Cavia porcellus ESD, S-formylglutathione hydrolase

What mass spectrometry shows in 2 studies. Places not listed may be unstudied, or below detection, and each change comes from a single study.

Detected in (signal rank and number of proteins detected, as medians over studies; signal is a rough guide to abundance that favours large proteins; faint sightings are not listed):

* cochlea | rank 180 of 1300 (1 study)
* choroid | rank 590 of 6700 (1 study)
* retina | rank 670 of 6600 (1 study)
* sclera | rank 1200 of 6100 (1 study)